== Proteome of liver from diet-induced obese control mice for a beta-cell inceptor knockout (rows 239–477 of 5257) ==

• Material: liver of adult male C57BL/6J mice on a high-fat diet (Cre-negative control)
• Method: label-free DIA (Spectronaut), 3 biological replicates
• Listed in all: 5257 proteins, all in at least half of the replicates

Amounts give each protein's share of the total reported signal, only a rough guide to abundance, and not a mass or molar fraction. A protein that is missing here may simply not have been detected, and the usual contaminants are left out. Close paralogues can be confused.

Flavin-containing monooxygenase 5 (Fmo5) [P97872]: 0.071%; Phosphoglycerate mutase 1 (Pgam1) [Q9DBJ1]: 0.07%; Cytochrome P450 CYP2D22 (Cyp2d22) [Q9JKY7]: 0.07%; 17-beta-hydroxysteroid dehydrogenase 13 (Hsd17b13) [Q8VCR2]: 0.069%; Very-long-chain (3R)-3-hydroxyacyl-CoA dehydratase 3 (Hacd3) [Q8K2C9]: 0.069%; Bile salt export pump (Abcb11) [Q9QY30]: 0.069%; Retinol-binding protein 4 (Rbp4) [Q00724]: 0.068%; Ubiquitin thioesterase OTUB1 (Otub1) [Q7TQI3]: 0.068%; Cytochrome P450 2C29 (Cyp2c29) [Q64458]: 0.068%; NADH dehydrogenase [ubiquinone] 1 alpha subcomplex subunit 9, mitochondrial (Ndufa9) [Q9DC69]: 0.067%; NADH dehydrogenase [ubiquinone] 1 alpha subcomplex subunit 7 (Ndufa7) [Q9Z1P6]: 0.067%; Flavin reductase (NADPH) (Blvrb) [Q923D2]: 0.067%; ADP-ribosylation factor 5 (Arf5) [P84084]: 0.067%; Quinone oxidoreductase (Cryz) [P47199]: 0.066%; Isoform of Q9D0F9, Phosphoglucomutase-1 (Pgm1) [A2CEK3]: 0.066%; Carbonic anhydrase 2 (Ca2) [P00920]: 0.066%; Protein ERGIC-53 (Lman1) [Q9D0F3]: 0.066%; ATP synthase F(1) complex subunit delta, mitochondrial (Atp5f1d) [Q9D3D9]: 0.065%; Mitochondrial inner membrane protein Mpv17 (Mpv17) [P19258]: 0.065%; Eukaryotic translation initiation factor 3 subunit I (Eif3i) [Q9QZD9]: 0.065%; Dimethylglycine dehydrogenase, mitochondrial (Dmgdh) [Q9DBT9]: 0.064%; Large ribosomal subunit protein eL19 (Rpl19) [P84099]: 0.064%; Cytosol aminopeptidase (Lap3) [Q9CPY7]: 0.064%; Probable D-lactate dehydrogenase, mitochondrial (Ldhd) [Q7TNG8]: 0.063%; Cytochrome P450 1A2 (Cyp1a2) [P00186]: 0.063%; Inorganic pyrophosphatase (Ppa1) [Q9D819]: 0.063%; Phosphoenolpyruvate carboxykinase, cytosolic [GTP] (Pck1) [Q9Z2V4]: 0.063%.
Deaminated glutathione amidase (Nit1) [Q8VDK1]: 0.062%; Cytochrome c oxidase subunit 7C, mitochondrial (Cox7c) [P17665]: 0.062%; 2-aminomuconic semialdehyde dehydrogenase (Aldh8a1) [Q8BH00]: 0.062%; Bifunctional purine biosynthesis protein ATIC (Atic) [Q9CWJ9]: 0.062%; Glucose-6-phosphate isomerase (Gpi) [P06745]: 0.061%; Cytochrome P450 4A12B (Cyp4a12b) [A2A974]: 0.061%; NADH dehydrogenase [ubiquinone] iron-sulfur protein 2, mitochondrial (Ndufs2) [Q91WD5]: 0.061%; cAMP-regulated phosphoprotein 19 (Arpp19) [P56212]: 0.061%; Isoform of P33622, Apolipoprotein C-III (Apoc3) [A0A0R4J1N3]: 0.061%; Aldo-keto reductase family 1 member C13 (Akr1c13) [Q8VC28]: 0.061%; Large ribosomal subunit protein uL10m (Mrpl10) [Q3TBW2]: 0.06%; NADH dehydrogenase [ubiquinone] 1 beta subcomplex subunit 9 (Ndufb9) [Q9CQJ8]: 0.06%; Solute carrier family 2, facilitated glucose transporter member 2 (Slc2a2) [P14246]: 0.06%; Small ribosomal subunit protein eS25 (Rps25) [P62852]: 0.06%; Transaldolase (Taldo1) [Q93092]: 0.059%; Glyoxylate reductase/hydroxypyruvate reductase (Grhpr) [Q91Z53]: 0.059%; Alanine--glyoxylate aminotransferase 2, mitochondrial (Agxt2) [Q3UEG6]: 0.059%; Gm49804 readthrough, Nudix hydrolase domain-containing protein (Gm49804) [A0A3B2W864]: 0.059%; Aspartate--tRNA ligase, cytoplasmic (Dars1) [Q922B2]: 0.059%; Isoform of Q00896, SERPIN domain-containing protein (Serpina1c) [A0A0R4J0X5]: 0.058%; Heat shock-related 70 kDa protein 2 (Hspa2) [P17156]: 0.058%; Elongation factor 1-gamma (Eef1g) [Q9D8N0]: 0.058%; Electron transfer flavoprotein subunit alpha, mitochondrial (Etfa) [Q99LC5]: 0.058%; Cysteine sulfinic acid decarboxylase (Csad) [Q9DBE0]: 0.058%; Glycogen phosphorylase, brain form (Pygb) [Q8CI94]: 0.057%; Medium-chain acyl-CoA ligase ACSF2, mitochondrial (Acsf2) [Q8VCW8]: 0.057%; Trifunctional enzyme subunit alpha, mitochondrial (Hadha) [Q8BMS1]: 0.057%.
Mitochondrial peptide methionine sulfoxide reductase (Msra) [Q9D6Y7]: 0.057%; Small ribosomal subunit protein uS9 (Rps16) [P14131]: 0.057%; Peroxisomal membrane protein 4 (Pxmp4) [Q9JJW0]: 0.057%; Peroxiredoxin-2 (Prdx2) [Q61171]: 0.057%; Adenosine kinase (Adk) [P55264]: 0.057%; Dynein light chain 1, cytoplasmic (Dynll1) [P63168]: 0.057%; Long-chain fatty acid transport protein 5 (Slc27a5) [Q4LDG0]: 0.056%; Alpha-1-antitrypsin 1-4 (Serpina1d) [Q00897]: 0.056%; Indoleamine 2,3-dioxygenase 2 (Ido2) [Q8R0V5]: 0.056%; Small ribosomal subunit protein uS8 (Rps15a) [P62245]: 0.055%; ADP-ribosylation factor-like protein 6-interacting protein 1 (Arl6ip1) [Q9JKW0]: 0.055%; Large ribosomal subunit protein uL10 (Rplp0) [P14869]: 0.055%; Large ribosomal subunit protein eL43 (Rpl37a) [P61514]: 0.055%; Proteasome subunit beta type-2 (Psmb2) [Q9R1P3]: 0.055%; NADH-ubiquinone oxidoreductase 75 kDa subunit, mitochondrial (Ndufs1) [Q91VD9]: 0.055%; Isoform of Q91V92, ATP-citrate synthase (Acly) [Q3V117]: 0.055%; Pyrethroid hydrolase Ces2e (Ces2e) [Q8BK48]: 0.055%; Phytanoyl-CoA dioxygenase domain-containing protein 1 (Phyhd1) [Q9DB26]: 0.054%; Oxygen-dependent coproporphyrinogen-III oxidase, mitochondrial (Cpox) [P36552]: 0.054%; 6-pyruvoyl tetrahydrobiopterin synthase (Pts) [Q9R1Z7]: 0.054%; Carboxylesterase 3A (Ces3a) [Q63880]: 0.054%; Small ribosomal subunit protein eS19 (Rps19) [Q9CZX8]: 0.054%; ATP synthase F(1) complex subunit epsilon, mitochondrial (Atp5f1e) [P56382]: 0.053%; L-serine dehydratase/L-threonine deaminase (Sds) [Q8VBT2]: 0.053%; Apolipoprotein E (Apoe) [P08226]: 0.053%; SEC14-like protein 4 (Sec14l4) [Q8R0F9]: 0.053%; Cytochrome P450 2E1 (Cyp2e1) [Q05421]: 0.053%.
Acetyl-coenzyme A synthetase, cytoplasmic (Acss2) [Q9QXG4]: 0.053%; 26S proteasome non-ATPase regulatory subunit 7 (Psmd7) [P26516]: 0.053%; Large ribosomal subunit protein P2 (Rplp2) [P99027]: 0.053%; Dehydrogenase/reductase SDR family member 4 (Dhrs4) [Q99LB2]: 0.052%; Isoform of Q8VCR7, AB hydrolase-1 domain-containing protein (Abhd14b) [E9QN99]: 0.052%; Glutathione S-transferase A4 (Gsta4) [P24472]: 0.052%; Isoform of P57776, Elongation factor 1-delta (Eef1d) [A0A0R4J1E2]: 0.052%; Ethanolaminephosphotransferase 1 (Selenoi) [Q80TA1]: 0.052%; 26S proteasome regulatory subunit 4 (Psmc1) [P62192]: 0.052%; Annexin A5 (Anxa5) [P48036]: 0.051%; Heterogeneous nuclear ribonucleoprotein A/B (Hnrnpab) [Q99020]: 0.051%; Large ribosomal subunit protein uL2 (Rpl8) [P62918]: 0.051%; Rho GDP-dissociation inhibitor 1 (Arhgdia) [Q99PT1]: 0.051%; Thioredoxin-like protein 1 (Txnl1) [Q8CDN6]: 0.051%; Small ribosomal subunit protein uS14 (Rps29) [P62274]: 0.051%; Succinate dehydrogenase [ubiquinone] iron-sulfur subunit, mitochondrial (Sdhb) [Q9CQA3]: 0.051%; Large ribosomal subunit protein uL6 (Rpl9) [P51410]: 0.051%; Cytochrome P450 3A13 (Cyp3a13) [Q64464]: 0.051%; Thioredoxin domain-containing protein 17 (Txndc17) [Q9CQM5]: 0.05%; T-complex protein 1 subunit delta (Cct4) [P80315]: 0.05%; Derlin-1 (Derl1) [Q99J56]: 0.05%; Cytochrome c oxidase subunit 7A2, mitochondrial (Cox7a2) [P48771]: 0.05%; Omega-amidase NIT2 (Nit2) [Q9JHW2]: 0.049%; Cytochrome c oxidase subunit 1 (Mtco1) [P00397]: 0.049%; N(G),N(G)-dimethylarginine dimethylaminohydrolase 1 (Ddah1) [Q9CWS0]: 0.049%; Monoglyceride lipase (Mgll) [O35678]: 0.049%; Electron transfer flavoprotein subunit beta (Etfb) [Q9DCW4]: 0.049%.
Cystathionine gamma-lyase (Cth) [Q8VCN5]: 0.048%; Sodium-coupled neutral amino acid transporter 4 (Slc38a4) [Q8R1S9]: 0.048%; Aldo_ket_red domain-containing protein (Akr1c19) [G3X9Y6]: 0.048%; Peroxisomal trans-2-enoyl-CoA reductase (Pecr) [Q99MZ7]: 0.048%; Glutathione S-transferase theta-3 (Gstt3) [Q99L20]: 0.048%; Bifunctional 3'-phosphoadenosine 5'-phosphosulfate synthase 2 (Papss2) [O88428]: 0.048%; Thioredoxin reductase-like selenoprotein T (Selenot) [P62342]: 0.048%; Glucose-6-phosphatase catalytic subunit 1 (G6pc1) [P35576]: 0.048%; Small ribosomal subunit protein uS2 (Rpsa) [P14206]: 0.048%; Apoptosis-inducing factor 1, mitochondrial (Aifm1) [Q9Z0X1]: 0.048%; UDP-glucuronosyltransferase 1A1 (Ugt1a1) [Q63886]: 0.048%; Cytochrome b-c1 complex subunit Rieske, mitochondrial (Uqcrfs1) [Q9CR68]: 0.047%; Isoform of Q8R081, Heterogeneous nuclear ribonucleoprotein L (Hnrnpl) [G5E924]: 0.047%; 14-3-3 protein epsilon (Ywhae) [P62259]: 0.047%; Synaptotagmin-like protein 2 (Sytl2) [Q99N50]: 0.047%; Methylthioribose-1-phosphate isomerase (Mri1) [Q9CQT1]: 0.047%; NADH dehydrogenase [ubiquinone] iron-sulfur protein 5 (Ndufs5) [Q99LY9]: 0.047%; Protein canopy homolog 2 (Cnpy2) [Q9QXT0]: 0.047%; Isoform of P07759, Serine protease inhibitor A3K (Serpina3k) [A0A0R4J0I1]: 0.047%; UDP-glucuronosyltransferase (Ugt2b36) [Q3UEP4]: 0.047%; Aldo-keto reductase family 1 member D1 (Akr1d1) [Q8VCX1]: 0.047%; Tryptophan 2,3-dioxygenase (Tdo2) [P48776]: 0.047%; Non-selective voltage-gated ion channel VDAC2 (Vdac2) [Q60930]: 0.046%; Eukaryotic translation initiation factor 3 subunit E (Eif3e) [P60229]: 0.046%; Fibrinogen beta chain (Fgb) [Q8K0E8]: 0.046%; Ubiquitin-conjugating enzyme E2 variant 2 (Ube2v2) [Q9D2M8]: 0.046%; Tubulin beta-2A chain (Tubb2a) [Q7TMM9]: 0.046%.
Dihydrolipoyllysine-residue succinyltransferase component of 2-oxoglutarate dehydrogenase complex, mitochondrial (Dlst) [Q9D2G2]: 0.046%; Amine oxidase [flavin-containing] B (Maob) [Q8BW75]: 0.046%; Isoform of Q9CY27, Very-long-chain enoyl-CoA reductase (Tecr) [A0A5F8MQC8]: 0.045%; Propionyl-CoA carboxylase alpha chain, mitochondrial (Pcca) [Q91ZA3]: 0.045%; Probable N-acetyltransferase family 8 member 5 (Nat8f5) [Q9QXS8]: 0.045%; Immunoglobulin kappa constant (Igkc) [P01837]: 0.045%; Transducin beta-like protein 2 (Tbl2) [Q9R099]: 0.045%; Protein transport protein Sec23A (Sec23a) [Q01405]: 0.045%; Isovaleryl-CoA dehydrogenase, mitochondrial (Ivd) [Q9JHI5]: 0.045%; Cytochrome c oxidase subunit 2 (Mtco2) [P00405]: 0.045%; Carboxymethylenebutenolidase homolog (Cmbl) [Q8R1G2]: 0.045%; OCIA domain-containing protein 2 (Ociad2) [Q9D8W7]: 0.045%; Methylcrotonoyl-CoA carboxylase beta chain, mitochondrial (Mccc2) [Q3ULD5]: 0.044%; Actin, cytoplasmic 1 (Actb/Actg1) [P60710]: 0.044%; NADH dehydrogenase [ubiquinone] 1 beta subcomplex subunit 1 (Ndufb1) [P0DN34]: 0.044%; Isoform of Q60668, Heterogeneous nuclear ribonucleoprotein D0 (Hnrnpd) [G3X9W0]: 0.043%; Kynurenine--oxoglutarate transaminase 1 (Kyat1) [Q8BTY1]: 0.043%; 3-ketoacyl-CoA thiolase B, peroxisomal (Acaa1b) [Q8VCH0]: 0.043%; Glycine N-acyltransferase (Glyat) [Q91XE0]: 0.043%; Aconitate hydratase, mitochondrial (Aco2) [Q99KI0]: 0.043%; Cytochrome P450 2D10 (Cyp2d10) [P24456]: 0.043%; NADH-cytochrome b5 reductase 3 (Cyb5r3) [Q9DCN2]: 0.043%; Large ribosomal subunit protein eL22 (Rpl22) [P67984]: 0.043%; 3-hydroxyisobutyrate dehydrogenase, mitochondrial (Hibadh) [Q99L13]: 0.043%; NADH dehydrogenase [ubiquinone] 1 alpha subcomplex subunit 12 (Ndufa12) [Q7TMF3]: 0.043%; Succinate--CoA ligase [ADP-forming] subunit beta, mitochondrial (Sucla2) [Q9Z2I9]: 0.043%; Long-chain-fatty-acid--CoA ligase 1 (Acsl1) [P41216]: 0.043%.
Methyltransf_11 domain-containing protein (Mettl7a1) [Q8C6B0]: 0.042%; Glycine N-acyltransferase-like protein (Gm4952) [Q5FW57]: 0.042%; Carbonyl reductase [NADPH] 1 (Cbr1) [P48758]: 0.042%; GDH/6PGL endoplasmic bifunctional protein (H6pd) [Q8CFX1]: 0.042%; EH domain-containing protein 3 (Ehd3) [Q9QXY6]: 0.042%; NADH dehydrogenase [ubiquinone] 1 beta subcomplex subunit 5, mitochondrial (Ndufb5) [Q9CQH3]: 0.042%; Isoform of A0A140T8M4, Ig-like domain-containing protein (Igkv8-19) [A0A140T8M4]: 0.042%; Mitochondrial glutamate carrier 1 (Slc25a22) [Q9D6M3]: 0.042%; 6-phosphogluconolactonase (Pgls) [Q9CQ60]: 0.041%; Cytochrome P450 3A11 (Cyp3a11) [Q64459]: 0.041%; Serine beta-lactamase-like protein LACTB, mitochondrial (Lactb) [Q9EP89]: 0.041%; Coronin-1B (Coro1b) [Q9WUM3]: 0.041%; Sulfite oxidase, mitochondrial (Suox) [Q8R086]: 0.041%; Protein transport protein Sec31A (Sec31a) [Q3UPL0]: 0.041%; Long-chain-fatty-acid--CoA ligase 5 (Acsl5) [Q8JZR0]: 0.041%; Dolichyl-diphosphooligosaccharide--protein glycosyltransferase subunit 1 (Rpn1) [Q91YQ5]: 0.041%; Sideroflexin-1 (Sfxn1) [Q99JR1]: 0.04%; Protein disulfide-isomerase A3 (Pdia3) [P27773]: 0.04%; Protein NipSnap homolog 3B (Nipsnap3b) [Q9CQE1]: 0.04%; Plastin-2 (Lcp1) [Q61233]: 0.04%; Histone H1.2 (H1-2) [P15864]: 0.04%; Isoform of P61750, ADP-ribosylation factor 4 (Arf4) [E9Q798]: 0.04%; Collagen alpha-1(IV) chain (Col4a1) [P02463]: 0.04%; Histidine ammonia-lyase (Hal) [P35492]: 0.04%; Phosphatidylethanolamine-binding protein 1 (Pebp1) [P70296]: 0.04%; T-complex protein 1 subunit beta (Cct2) [P80314]: 0.04%; Calreticulin (Calr) [P14211]: 0.04%.
ATP synthase F(0) complex subunit k, mitochondrial (Atp5mk) [Q78IK2]: 0.04%; Sterol-4-alpha-carboxylate 3-dehydrogenase, decarboxylating (Nsdhl) [Q9R1J0]: 0.04%; Kynureninase (Kynu) [Q9CXF0]: 0.04%; Large ribosomal subunit protein uL5 (Rpl11) [Q9CXW4]: 0.04%; Protein C19orf12 homolog (MGI:1919494) [Q8WUR0]: 0.04%; Rab GDP dissociation inhibitor beta (Gdi2) [Q61598]: 0.039%; Protein disulfide-isomerase A5 (Pdia5) [Q921X9]: 0.039%; Heterogeneous nuclear ribonucleoprotein A3 (Hnrnpa3) [Q8BG05]: 0.039%; 26S proteasome non-ATPase regulatory subunit 1 (Psmd1) [Q3TXS7]: 0.039%; Thioredoxin (Txn) [P10639]: 0.039%; Segment polarity protein dishevelled homolog DVL-3 (Dvl3) [Q61062]: 0.039%; Small ribosomal subunit protein uS17 (Rps11) [P62281]: 0.038%; Calcium-regulated heat stable protein 1 (Carhsp1) [Q9CR86]: 0.038%; 4-trimethylaminobutyraldehyde dehydrogenase (Aldh9a1) [Q9JLJ2]: 0.038%; RNA-binding protein 39 (Rbm39) [Q8VH51]: 0.038%; 4-hydroxy-2-oxoglutarate aldolase, mitochondrial (Hoga1) [Q9DCU9]: 0.038%; Isoform of P36536, GTP-binding protein SAR1a (Sar1a) [Q99JZ4]: 0.038%; Transitional endoplasmic reticulum ATPase (Vcp) [Q01853]: 0.038%; Alpha-1-antitrypsin 1-1 (Serpina1a) [P07758]: 0.038%; Cytochrome b-c1 complex subunit 1, mitochondrial (Uqcrc1) [Q9CZ13]: 0.038%; 60 kDa heat shock protein, mitochondrial (Hspd1) [P63038]: 0.037%; Cytochrome P450 2J5 (Cyp2j5) [O54749]: 0.037%; Hydroxyproline dehydrogenase (Prodh2) [Q8VCZ9]: 0.037%; Transmembrane protein 135 (Tmem135) [Q9CYV5]: 0.037%; ATP synthase F(0) complex subunit f, mitochondrial (Atp5mf) [P56135]: 0.037%; Actin-related protein 2/3 complex subunit 4 (Arpc4) [P59999]: 0.037%; Staphylococcal nuclease domain-containing protein 1 (Snd1) [Q78PY7]: 0.037%.
NADH dehydrogenase [ubiquinone] 1 alpha subcomplex subunit 13 (Ndufa13) [Q9ERS2]: 0.037%; Peptidyl-prolyl cis-trans isomerase A (Ppia) [P17742]: 0.037%; Serine hydroxymethyltransferase, mitochondrial (Shmt2) [Q9CZN7]: 0.036%; Ras-related protein Rab-1B (Rab1b) [Q9D1G1]: 0.036%; Glutathione S-transferase kappa 1 (Gstk1) [Q9DCM2]: 0.036%; Sulfotransferase 1 family member D1 (Sult1d1) [Q3UZZ6]: 0.036%; Signal peptide peptidase (Hm13) [Q9D8V0]: 0.035%; Aldo_ket_red domain-containing protein (Akr1c14) [Q91WT7]: 0.035%; Coatomer subunit gamma-1 (Copg1) [Q9QZE5]: 0.035%; Core histone macro-H2A.1 (Macroh2a1) [Q9QZQ8]: 0.035%; Glutamine--tRNA ligase (Qars1) [Q8BML9]: 0.035%; Small ribosomal subunit protein uS10 (Rps20) [P60867]: 0.035%; 3 beta-hydroxysteroid dehydrogenase/Delta 5-->4-isomerase type 3 (Hsd3b3) [P26150]: 0.035%; Dolichyl-diphosphooligosaccharide--protein glycosyltransferase subunit 2 (Rpn2) [Q9DBG6]: 0.035%; Vitamin D-binding protein (Gc) [P21614]: 0.035%; Sorting and assembly machinery component 50 homolog (Samm50) [Q8BGH2]: 0.035%; 1,4-alpha-glucan-branching enzyme (Gbe1) [Q9D6Y9]: 0.035%; Ig kappa chain V-V region HP R16.7 (P01644): 0.035%; Isoform of Q99KB8, Hydroxyacylglutathione hydrolase, mitochondrial (Hagh) [G5E8T9]: 0.035%; Small ribosomal subunit protein uS3 (Rps3) [P62908]: 0.035%; AP-2 complex subunit sigma (Ap2s1) [P62743]: 0.035%; Galactose-1-phosphate uridylyltransferase (Galt) [Q03249]: 0.035%; Small ribosomal subunit protein eS21 (Rps21) [Q9CQR2]: 0.035%.